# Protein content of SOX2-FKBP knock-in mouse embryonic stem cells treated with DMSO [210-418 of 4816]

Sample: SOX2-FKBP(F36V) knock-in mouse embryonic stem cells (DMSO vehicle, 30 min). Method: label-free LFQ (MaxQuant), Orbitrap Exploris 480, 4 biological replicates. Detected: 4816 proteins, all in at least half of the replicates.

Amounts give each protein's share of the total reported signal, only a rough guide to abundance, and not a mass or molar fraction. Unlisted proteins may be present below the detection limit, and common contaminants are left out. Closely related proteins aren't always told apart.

Gene	Accession	Share (ppm)	Found in
Nasp	Q99MD9	960	4/4
Eras	Q7TN89	960	3/4
Actn1	Q7TPR4	960	4/4
Arhgdia	Q99PT1	960	4/4
Actn4	P57780	960	4/4
Vcp	Q01853	960	4/4
Eif2s2	Q99L45	950	4/4
Srsf6	Q3TWW8	940	4/4
Rab11fip1	Q9D620	940	4/4
Fscn1	Q61553	930	4/4
Ddx3x	Q62167	930	4/4
Psat1	Q99K85	930	4/4
Sumo2	P61957	920	4/4
Hnrnpl	Q8R081	920	4/4
Parp1	P11103	910	4/4
Sfpq	Q8VIJ6	900	4/4
Fhip2a	Q8CDM8	900	4/4
Rpl9	P51410	890	4/4
Fbl	P35550	890	4/4
Pebp1	P70296	880	4/4
Nap1l4	Q78ZA7	880	4/4
Igf2bp1	O88477	870	4/4
Pcbp1	P60335	870	4/4
Vdac2	Q60930	860	4/4
Lap3	Q9CPY7	860	4/4
Eif2s3x	Q9Z0N1	860	4/4
G3bp1	P97855	840	4/4
Vim	P20152	840	4/4
Rab6a	P35279	840	4/4
Ppp1ca	P62137	840	4/4
Upp1	P52624	840	4/4
Psmd2	Q8VDM4	840	4/4
Cltc	Q68FD5	840	4/4
Cct3	P80318	830	4/4
Fdft1	P53798	830	4/4
Hint1	P70349	820	4/4
Tra2b	P62996	820	4/4
Ddx39a	Q8VDW0	810	4/4
Mcm2	P97310	810	4/4
Rps29	P62274	810	4/4
Gdi2	Q61598	800	4/4
Rbbp4	Q60972	800	4/4
Rbmxl1	Q91VM5	780	4/4
Nop56	Q9D6Z1	780	4/4
Ptges3	Q9R0Q7	780	4/4
Rpl37a	P61514	780	4/4
Arf1/Arf3	P84078	780	4/4
Kyat3	Q71RI9	780	4/4
Eif4b	Q8BGD9	770	4/4
Ywhab	Q9CQV8	770	4/4
Phb2	O35129	770	4/4
Ech1	O35459	770	4/4
Gars1	Q9CZD3	770	4/4
Dars1	Q922B2	770	4/4
Sub1	P11031	770	4/4
Got2	P05202	760	4/4
Gpi	P06745	760	4/4
Tubb2b	Q9CWF2	760	4/4
Eif3c	Q8R1B4	750	4/4
Hspb1	P14602	750	4/4
Atp5f1c	Q91VR2	750	4/4
Ezr	P26040	740	4/4
Pkp4	Q68FH0	740	4/4
Impdh2	P24547	740	4/4
Paics	Q9DCL9	730	4/4
Psma5	Q9Z2U1	730	4/4
Khsrp	Q3U0V1	730	4/4
Snrpd2	P62317	720	4/4
Hnrnph1	O35737	720	4/4
Smc4	Q8CG47	720	4/4
Rps24	P62849	710	4/4
Eif3h	Q91WK2	710	4/4
Atp5pd	Q9DCX2	710	4/4
Rpl37	Q9D823	710	4/4
Mcm7	Q61881	710	4/4
Skp1	Q9WTX5	700	4/4
Nudc	O35685	700	4/4
Dynll1	P63168	700	4/4
Usp7	Q6A4J8	700	4/4
Sugt1	Q9CX34	690	4/4
Srsf7	Q8BL97	690	4/4
Matr3	Q8K310	690	4/4
Tardbp	Q921F2	690	4/4
Phb1	P67778	690	4/4
Mthfd1	Q922D8	680	4/4
Ddx3y	Q62095	680	4/4
Cstb	Q62426	670	4/4
Dbi	P31786	670	4/4
Ppp2r1a	Q76MZ3	670	4/4
Snrpd1	P62315	670	4/4
Ncbp1	Q3UYV9	670	4/4
Eif2s1	Q6ZWX6	670	4/4
Ass1	P16460	660	4/4
Psmc2	P46471	660	4/4
Atp5f1d	Q9D3D9	650	4/4
Uba1	Q02053	650	4/4
Got1	P05201	640	4/4
Ptprz1	B9EKR1	640	3/4
Rps27l	Q6ZWY3	640	4/4
Cse1l	Q9ERK4	640	4/4
Mcm4	P49717	640	4/4
Cul4a	Q3TCH7	640	4/4
Eif3a	P23116	640	4/4
Aars1	Q8BGQ7	640	4/4
Mdh1	P14152	640	4/4
Uba2	Q9Z1F9	640	4/4
Rbbp7	Q60973	640	4/4
Ptbp1	P17225	630	4/4
Calm3/Calm2/Calm1/…	P0DP28	630	4/4
Acly	Q91V92	630	4/4
St13	Q99L47	630	4/4
Ftl1	P29391	630	4/4
Atp5po	Q9DB20	620	4/4
Idh1	O88844	620	4/4
Snu13	Q9D0T1	620	4/4
Igf2r	Q07113	620	4/4
Ube2l3	P68037	620	4/4
Vdac3	Q60931	610	4/4
H1-4	P43274	610	4/4
Bzw1	Q9CQC6	610	4/4
Psmb1	O09061	610	4/4
Rpn1	Q91YQ5	610	4/4
Fabp3	P11404	610	4/4
Hdgf	P51859	610	4/4
Gnb1	P62874	600	4/4
Mcm5	P49718	600	4/4
Abce1	P61222	600	4/4
Mt1	P02802	600	4/4
Ppib	P24369	600	4/4
Eif3i	Q9QZD9	590	4/4
Mcm3	P25206	590	4/4
Cacybp	Q9CXW3	590	4/4
Marcksl1	P28667	590	4/4
Lire1	P11260	590	4/4
Pgd	Q9DCD0	580	4/4
Mcm6	P97311	580	4/4
Sec61b	Q9CQS8	580	4/4
Bcat1	P24288	580	4/4
Ddx21	Q9JIK5	580	4/4
Plin3	Q9DBG5	570	4/4
Ahsa1	Q8BK64	570	4/4
Cs	Q9CZU6	570	4/4
Colgalt1	Q8K297	570	4/4
Caprin1	Q60865	570	4/4
Atp1a1	Q8VDN2	570	4/4
Psmc4	P54775	560	4/4
Glo1	Q9CPU0	560	4/4
Fasn	P19096	560	4/4
Macroh2a1	Q9QZQ8	560	4/4
Srsf3	P84104	560	4/4
Anp32b	Q9EST5	560	4/4
Ube2d3	P61079	560	4/4
Erh	P84089	550	4/4
Psma7	Q9Z2U0	550	4/4
Fdps	Q920E5	550	4/4
Eif3l	Q8QZY1	550	4/4
Prmt1	Q9JIF0	550	4/4
U2af1	Q9D883	550	4/4
Dstn	Q9R0P5	550	4/4
Tufm	Q8BFR5	550	4/4
Mat2a	Q3THS6	540	4/4
Shmt2	Q9CZN7	540	4/4
G3bp2	P97379	540	4/4
Dhx9	O70133	540	4/4
Ube2n	P61089	540	4/4
Rpl38	Q9JJI8	530	4/4
Rbm8a	Q9CWZ3	530	4/4
Psma1	Q9R1P4	530	4/4
Apex1	P28352	530	4/4
Psmb4	P99026	530	4/4
Srsf1	Q6PDM2	530	4/4
Syncrip	Q7TMK9	530	4/4
Slc2a3	P32037	520	4/4
Hyou1	Q9JKR6	520	4/4
Snrpd3	P62320	520	4/4
Eif3d	O70194	520	4/4
Ddt	O35215	510	4/4
Ptms	Q9D0J8	510	4/4
Adam24	Q9R160	510	4/4
Stmn2	P55821	510	3/4
Dnaja1	P63037	510	4/4
Sarnp	Q9D1J3	500	4/4
Ipo5	Q8BKC5	500	4/4
Hk2	O08528	500	4/4
Hypk	Q9CR41	500	4/4
Gart	Q64737	500	4/4
Pdia4	P08003	500	4/4
Psmc1	P62192	500	4/4
Calu	O35887	500	4/4
Fxr1	Q61584	500	4/4
Fkbp1a	P26883	490	4/4
Uqcrc2	Q9DB77	490	4/4
Nedd4	P46935	490	4/4
Atp5pb	Q9CQQ7	490	4/4
Akap12	Q9WTQ5	490	4/4
Sumo1	P63166	490	4/4
Snrpf	P62307	490	4/4
Nop58	Q6DFW4	490	4/4
Ppp2cb	P62715	490	4/4
Nono	Q99K48	490	4/4
Mif	P34884	490	4/4
Hnrnpa0	Q9CX86	480	4/4
Psip1	Q99JF8	480	4/4
Rtn4	Q99P72	480	4/4
Nutf2	P61971	480	4/4
Pdia6	Q922R8	480	4/4
Lrrc59	Q922Q8	480	4/4
Kars1	Q99MN1	480	4/4
Fubp1	Q91WJ8	480	4/4